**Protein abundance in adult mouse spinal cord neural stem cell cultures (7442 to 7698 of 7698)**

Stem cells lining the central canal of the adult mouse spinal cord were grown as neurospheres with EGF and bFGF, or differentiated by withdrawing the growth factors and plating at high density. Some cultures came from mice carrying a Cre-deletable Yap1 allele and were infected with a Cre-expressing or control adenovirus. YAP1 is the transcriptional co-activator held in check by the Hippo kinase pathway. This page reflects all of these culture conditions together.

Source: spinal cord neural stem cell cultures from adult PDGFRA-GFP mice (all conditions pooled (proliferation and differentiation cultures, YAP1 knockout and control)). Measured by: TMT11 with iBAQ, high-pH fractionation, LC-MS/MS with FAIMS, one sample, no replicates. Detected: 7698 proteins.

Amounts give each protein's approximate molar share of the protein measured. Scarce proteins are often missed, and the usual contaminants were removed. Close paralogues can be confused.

Plekhh3 [Q8VCE9]: 0.23 ppm; Mocs1 [Q5RKZ7]: 0.23 ppm; Plxnd1 [Q3UH93]: 0.23 ppm; Ift80 [Q8K057]: 0.23 ppm; Jakmip2 [D3YXK0]: 0.23 ppm; Pnpla7 [A2AJ88]: 0.23 ppm; Plxna3 [P70208]: 0.23 ppm; Megf8 [P60882]: 0.23 ppm; Madd [Q80U28]: 0.23 ppm; Plekhm2 [Q80TQ5]: 0.22 ppm; Camk1d [Q8BW96]: 0.22 ppm; Ranbp6 [Q8BIV3]: 0.22 ppm; Kmt2e [Q3UG20]: 0.22 ppm; Pde10a [Q8CA95]: 0.22 ppm; Zcchc9 [Q8R1J3]: 0.22 ppm; Trim41 [Q5NCC3]: 0.22 ppm; Igsf3 [Q6ZQA6]: 0.22 ppm; Bcl9l [Q67FY2]: 0.22 ppm; Sez6 [Q7TSK2]: 0.22 ppm; Loxl3 [Q9Z175]: 0.22 ppm; Mast2 [Q60592]: 0.22 ppm.
Tcn2 [O88968]: 0.22 ppm; Tank [P70347]: 0.22 ppm; Mdm1 [Q9D067]: 0.22 ppm; Topors [Q80Z37]: 0.22 ppm; Setx [A2AKX3]: 0.21 ppm; Cstf2t [Q8C7E9]: 0.21 ppm; Chd6 [A3KFM7]: 0.21 ppm; Ccdc136 [Q3TVA9]: 0.21 ppm; Pdss1 [Q33DR2]: 0.21 ppm; Adnp2 [Q8CHC8]: 0.21 ppm; Sipa1l1 [Q8C0T5]: 0.21 ppm; Nepro [Q8R2U2]: 0.21 ppm; Zfp334 [A2A4U6]: 0.21 ppm; Hmcn1 [D3YXG0]: 0.21 ppm; Bmp2k [Q91Z96]: 0.21 ppm; Sema6a [O35464]: 0.21 ppm; Tent4b [Q68ED3]: 0.21 ppm; Pdzrn4 [E9PUZ9]: 0.21 ppm; Znf106 [O88466]: 0.21 ppm; Chpf2 [Q3UU43]: 0.21 ppm; Rnf31 [Q924T7]: 0.21 ppm.
Grk3 [Q3UYH7]: 0.21 ppm; Gpr155 [A2AWR3]: 0.21 ppm; Zbtb10 [E9Q8X5]: 0.2 ppm; Triobp [Q99KW3]: 0.2 ppm; Ptch1 [Q61115]: 0.2 ppm; Alms1 [Q8K4E0]: 0.2 ppm; Dvl2 [Q60838]: 0.2 ppm; Mga [A2AWL7]: 0.2 ppm; Zbtb5 [Q7TQG0]: 0.2 ppm; Dlg5 [E9Q9R9]: 0.2 ppm; Net1 [Q9Z206]: 0.2 ppm; Cxadr [P97792]: 0.2 ppm; Tmcc1 [Q69ZZ6]: 0.2 ppm; Shroom4 [Q1W617]: 0.2 ppm; Tub [P50586]: 0.2 ppm; Notch3 [Q61982]: 0.2 ppm; Kansl1l [Q5DTI6]: 0.2 ppm; Adipor1 [Q91VH1]: 0.19 ppm; Cyld [Q80TQ2]: 0.19 ppm; Zfyve9 [A2A8R0]: 0.19 ppm; Ablim1 [Q8K4G5]: 0.19 ppm.
Sgip1 [Q8VD37]: 0.19 ppm; Ctdspl2 [Q8BG15]: 0.19 ppm; Mapkbp1 [Q6NS57]: 0.19 ppm; Atp11a [P98197]: 0.19 ppm; Bltp3b [A2RSJ4]: 0.19 ppm; Gpsm2 [Q8VDU0]: 0.19 ppm; Secisbp2l [Q6A098]: 0.19 ppm; Usp31 [E9Q6Y8]: 0.19 ppm; Prdm2 [A2A7B5]: 0.19 ppm; Zbtb21 [E9Q3R9]: 0.19 ppm; C4b [P01029]: 0.19 ppm; Ift70b/Ift70a1 [Q9CY00]: 0.18 ppm; Tasor2 [Q5DTT3]: 0.18 ppm; Ulk2 [Q9QY01]: 0.18 ppm; Adcy9 [P51830]: 0.18 ppm; Slc22a23 [Q3UHH2]: 0.18 ppm; Itga2 [Q62469]: 0.18 ppm; Suox [Q8R086]: 0.18 ppm; Tnks [Q6PFX9]: 0.18 ppm; Fanca [Q9JL70]: 0.18 ppm; Gna12 [P27600]: 0.18 ppm.
Pcf11 [G3X9Z4]: 0.18 ppm; Zfp59 [P16373]: 0.18 ppm; Aff1 [O88573]: 0.18 ppm; Tsc1 [Q9EP53]: 0.18 ppm; Jcad [Q5DTX6]: 0.18 ppm; Zzz3 [Q6KAQ7]: 0.18 ppm; Irs2 [P81122]: 0.18 ppm; R3hdm2 [Q80TM6]: 0.17 ppm; Srcin1 [Q9QWI6]: 0.17 ppm; Acad10 [Q8K370]: 0.17 ppm; Pik3r2 [O08908]: 0.17 ppm; Rigi [Q6Q899]: 0.17 ppm; Ntrk2 [P15209]: 0.17 ppm; Ecd [Q9CS74]: 0.17 ppm; Abl1 [P00520]: 0.17 ppm; Mertk [Q60805]: 0.17 ppm; Pigo [Q9JJI6]: 0.17 ppm; Cchcr1 [Q8K2I2]: 0.17 ppm; Znf652 [Q5DU09]: 0.17 ppm; Atp11b [Q6DFW5]: 0.17 ppm; Zbtb33 [Q8BN78]: 0.17 ppm.
Usp53 [P15975]: 0.17 ppm; Szt2 [A2A9C3]: 0.16 ppm; Itga8 [A2ARA8]: 0.16 ppm; Lztr1 [Q9CQ33]: 0.16 ppm; Synpo2 [Q91YE8]: 0.16 ppm; Fam135a [Q6NS59]: 0.16 ppm; Usp32 [F8VPZ3]: 0.16 ppm; Ptpn13 [Q64512]: 0.16 ppm; Cul9 [Q80TT8]: 0.16 ppm; Knl1 [Q66JQ7]: 0.16 ppm; Adamts4 [Q8BNJ2]: 0.16 ppm; Ptpre [P49446]: 0.16 ppm; Usp54 [Q8BL06]: 0.16 ppm; Tasp1 [Q8R1G1]: 0.16 ppm; Agtpbp1 [Q641K1]: 0.16 ppm; Cnst [Q8CBC4]: 0.16 ppm; Sipa1 [P46062]: 0.16 ppm; Myo9a [Q8C170]: 0.15 ppm; Gucy1a1 [Q9ERL9]: 0.15 ppm; Aig1 [Q9D8B1]: 0.15 ppm; Zfp292 [Q9Z2U2]: 0.15 ppm.
Gpc2 [Q8BKV1]: 0.15 ppm; Rmi1 [Q9D4G9]: 0.15 ppm; Wwc2 [Q6NXJ0]: 0.15 ppm; Dsp [E9Q557]: 0.15 ppm; Ccdc186 [Q8C9S4]: 0.15 ppm; Rtel1 [Q0VGM9]: 0.15 ppm; Alg1 [Q921Q3]: 0.15 ppm; Lrsam1 [Q80ZI6]: 0.15 ppm; Nfx1 [B1AY10]: 0.15 ppm; Zeb2 [Q9R0G7]: 0.15 ppm; Rbm20 [Q3UQS8]: 0.14 ppm; Ptprd [Q64487]: 0.14 ppm; Arhgap44 [Q5SSM3]: 0.14 ppm; Rev3l [Q61493]: 0.14 ppm; Mroh1 [E0CZ22]: 0.14 ppm; Polh [Q9JJN0]: 0.14 ppm; Col12a1 [Q60847]: 0.14 ppm; Zfp407 [G3UVV3]: 0.14 ppm; Kit [P05532]: 0.14 ppm; Uimc1 [Q5U5Q9]: 0.14 ppm; Lmo7 [E9PYF4]: 0.14 ppm.
Nedd9 [O35177]: 0.14 ppm; Kcnj16 [Q9Z307]: 0.14 ppm; Micall1 [Q8BGT6]: 0.14 ppm; Dgke [Q9R1C6]: 0.14 ppm; Mdm4 [O35618]: 0.14 ppm; Sass6 [Q80UK7]: 0.14 ppm; Abcc1 [O35379]: 0.13 ppm; Ttc38 [A3KMP2]: 0.13 ppm; Afg1l [Q3V384]: 0.13 ppm; Cdk14 [O35495]: 0.13 ppm; Slc8a1 [P70414]: 0.13 ppm; Pgm2l1 [Q8CAA7]: 0.13 ppm; Pwwp3a [Q6DID5]: 0.13 ppm; Frmpd3 [A0A140LIW3]: 0.13 ppm; Tubgcp6 [G5E8P0]: 0.13 ppm; Cyp7b1 [Q60991]: 0.12 ppm; Suco [Q8C341]: 0.12 ppm; Stard13 [Q923Q2]: 0.12 ppm; Erbb2 [P70424]: 0.12 ppm; Svep1 [A2AVA0]: 0.12 ppm; Abcb1a/Abcb1b/Abcb4 [P21447]: 0.12 ppm.
Eif2ak4 [Q9QZ05]: 0.12 ppm; Mis18bp1 [Q80WQ8]: 0.12 ppm; Ccp110 [Q7TSH4]: 0.12 ppm; Nbeal1 [E9PYP2]: 0.12 ppm; Rgs12 [Q8CGE9]: 0.12 ppm; Mtmr14 [Q8VEL2]: 0.12 ppm; Poll [Q9QXE2]: 0.12 ppm; Atad2b [E9Q166]: 0.12 ppm; Trim11 [Q99PQ2]: 0.12 ppm; Mbd1 [Q9Z2E2]: 0.12 ppm; Frs2 [Q8C180]: 0.12 ppm; Rad17 [Q6NXW6]: 0.12 ppm; Pdzrn3 [Q69ZS0]: 0.11 ppm; Ube3b [Q9ES34]: 0.11 ppm; Bbs1 [Q3V3N7]: 0.11 ppm; Arhgef10l [A2AWP8]: 0.11 ppm; Ift56 [Q8BS45]: 0.11 ppm; Mon1a [Q6PDG8]: 0.11 ppm; Spag1 [Q80ZX8]: 0.11 ppm; Adgrb1 [Q3UHD1]: 0.11 ppm; Wdr24 [Q8CFJ9]: 0.11 ppm.
Taf2 [Q8C176]: 0.11 ppm; Mtcl1 [Q3UHU5]: 0.11 ppm; Snx14 [Q8BHY8]: 0.11 ppm; Lrp8 [Q924X6]: 0.1 ppm; Spen [Q62504]: 0.1 ppm; Prdm15 [E9Q8T2]: 0.1 ppm; Sdk1 [Q3UH53]: 0.1 ppm; Zfyve26 [Q5DU37]: 0.1 ppm; Nrk [Q9R0G8]: 0.1 ppm; Tet3 [Q8BG87]: 0.098 ppm; Trmt44 [Q9D2Q2]: 0.098 ppm; Wipf3 [P0C7L0]: 0.098 ppm; Dock3 [Q8CIQ7]: 0.096 ppm; Micall2 [Q3TN34]: 0.094 ppm; Nwd1 [A6H603]: 0.094 ppm; Dop1a [Q8BL99]: 0.094 ppm; TCAIM [Q66JZ4]: 0.093 ppm; Wdcp [Q6NV72]: 0.093 ppm; Pard3b [Q9CSB4]: 0.092 ppm; Cntnap1 [O54991]: 0.091 ppm; Magi3 [Q9EQJ9]: 0.089 ppm.
Fbxo38 [Q8BMI0]: 0.088 ppm; Tet2 [Q4JK59]: 0.087 ppm; Ash1l [Q99MY8]: 0.085 ppm; Recql4 [Q75NR7]: 0.084 ppm; Dnah14 [A0A571BGC3]: 0.083 ppm; Pibf1 [E9Q6K3]: 0.083 ppm; Adgra3 [Q7TT36]: 0.082 ppm; Wwc1 [Q5SXA9]: 0.081 ppm; Nagk [Q9QZ08]: 0.079 ppm; Csmd1 [Q923L3]: 0.078 ppm; Eml3 [Q8VC03]: 0.076 ppm; Mtbp [Q8BJS8]: 0.076 ppm; Efcab3 [A0A1D5RLM8]: 0.075 ppm; Neurl4 [Q5NCX5]: 0.074 ppm; Rfx2 [P48379]: 0.074 ppm; Plekha5 [E9Q6H8]: 0.073 ppm; Cep104 [Q80V31]: 0.073 ppm; Usp33 [Q8R5K2]: 0.068 ppm; Fam20a [Q8CID3]: 0.066 ppm; Peg3 [Q3URU2]: 0.065 ppm; Bltp1 [A2AAE1]: 0.065 ppm.
Kdm5a [Q3UXZ9]: 0.062 ppm; Snx25 [Q3ZT31]: 0.056 ppm; Kmt2c [Q8BRH4]: 0.055 ppm; Enc1 [O35709]: 0.054 ppm; Epg5 [Q80TA9]: 0.054 ppm; Pcdh17 [E9PXF0]: 0.05 ppm; Fat3 [Q8BNA6]: 0.049 ppm; Zfp646 [Q6NV66]: 0.049 ppm; Zfp444 [Q3TDV8]: 0.048 ppm; Bltp2 [Q5SYL3]: 0.047 ppm; Adamtsl3 [G3UXC7]: 0.047 ppm; Znf280d [Q68FE8]: 0.043 ppm; Jarid2 [Q62315]: 0.042 ppm; Sorl1 [O88307]: 0.039 ppm; Myh3/Myh2/Myh7/… [P13541]: 0.038 ppm; Ttn [A2ASS6]: 0.036 ppm; Slf2 [Q6P9P0]: 0.035 ppm; Dtnb [O70585]: 0.034 ppm; Sptb [P15508]: 0.033 ppm; Fgd6 [Q69ZL1]: 0.029 ppm; Med13l [Q6JPI3]: 0.028 ppm.
Dennd4a [E9Q8V6]: 0.027 ppm; Vps13b [Q80TY5]: 0.025 ppm; Ralgapa2 [A3KGS3]: 0.023 ppm; Nktr [P30415]: 0.02 ppm; Cep192 [E9Q4Y4]: 0.018 ppm.